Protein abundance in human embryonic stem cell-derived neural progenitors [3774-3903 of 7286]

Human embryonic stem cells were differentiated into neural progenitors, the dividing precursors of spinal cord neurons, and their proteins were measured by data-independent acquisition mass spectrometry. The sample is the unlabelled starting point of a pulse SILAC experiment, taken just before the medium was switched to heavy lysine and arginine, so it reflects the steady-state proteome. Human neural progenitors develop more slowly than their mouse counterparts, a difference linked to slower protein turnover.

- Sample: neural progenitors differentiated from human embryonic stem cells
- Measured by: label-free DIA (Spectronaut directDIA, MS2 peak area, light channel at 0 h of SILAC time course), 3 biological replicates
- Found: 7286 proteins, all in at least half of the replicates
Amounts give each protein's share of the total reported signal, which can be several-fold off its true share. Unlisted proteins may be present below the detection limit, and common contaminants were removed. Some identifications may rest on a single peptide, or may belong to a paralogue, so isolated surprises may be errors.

Rank	Gene	Share (ppm)
3774	SCLY	31
3775	HARS2	31
3776	PELO	31
3777	CEP43	31
3778	GOSR1	31
3779	ADPGK	31
3780	CD81	31
3781	LRBA	31
3782	SHROOM3	31
3783	MED30	31
3784	KLHDC4	31
3785	MED23	31
3786	CDC7	31
3787	CAND2	31
3788	EXOC6	31
3789	TXNRD2	30
3790	MAK16	30
3791	LIMD2	30
3792	BAALC	30
3793	FLAD1	30
3794	RAB4B	30
3795	ERBB4	30
3796	MKRN2	30
3797	PTTG1IP	30
3798	PKP4	30
3799	VLDLR	30
3800	PARD6G	30
3801	RNF7	30
3802	EHD4	30
3803	INTS13	30
3804	ESF1	30
3805	FBLN1	30
3806	ORC4	30
3807	IRF2BPL	30
3808	SMAP1	30
3809	NEPRO	30
3810	SH3BGRL2	30
3811	SLC30A7	30
3812	TDP1	30
3813	VPS72	30
3814	GLTP	30
3815	MRPL40	30
3816	MAP3K7	30
3817	RNF185	30
3818	MT1X	30
3819	MT-ND4	30
3820	CHCHD6	30
3821	P3H3	30
3822	CARS2	30
3823	DLG5	30
3824	SERPINB9	30
3825	MAPK8	30
3826	COA7	30
3827	SMC5	30
3828	IMPDH1	30
3829	BNIP1	30
3830	MEMO1	30
3831	CCDC22	30
3832	MTOR	30
3833	KLHL14	30
3834	PIK3C2A	30
3835	GNG12	30
3836	CDCA5	30
3837	TAF12	30
3838	SNF8	30
3839	ABR	30
3840	INTS5	30
3841	CBR1	30
3842	STX5	30
3843	DAXX	30
3844	MAU2	30
3845	GATB	30
3846	KIF20A	30
3847	AGL	29
3848	UBE2L6	29
3849	ISY1	29
3850	MOB2	29
3851	SQLE	29
3852	CLASP2	29
3853	DNMT3B	29
3854	FCF1	29
3855	ATP5MC1/ATP5MC3/ATP5MC2	29
3856	NECAP2	29
3857	URB2	29
3858	CHCHD5	29
3859	CHID1	29
3860	PSME4	29
3861	GNAI1	29
3862	CA2	29
3863	GALNS	29
3864	GPALPP1	29
3865	EYA3	29
3866	ACAP2	29
3867	RBPMS2	29
3868	EIPR1	29
3869	PLCH1	29
3870	VAV2	29
3871	ARFIP1	29
3872	ROCK1	29
3873	POP7	29
3874	TSC22D1	29
3875	ITPK1	29
3876	SV2A	29
3877	UBL7	29
3878	ATL1	29
3879	ELOVL5	29
3880	ZNF516	29
3881	PCTP	29
3882	PIK3R4	29
3883	GTSE1	29
3884	RILPL1	29
3885	TMEM160	29
3886	LRRC41	29
3887	ATP13A1	29
3888	HDAC5	29
3889	URB1	29
3890	ZNF622	29
3891	INTS9	29
3892	TNIK	29
3893	GGA1	29
3894	BCL9	29
3895	RANBP9	29
3896	GTPBP6	29
3897	YEATS4	29
3898	YRDC	29
3899	BCAT2	29
3900	ZNF768	29
3901	UBE2G2	29
3902	MYO9B	29
3903	TRMT1L	29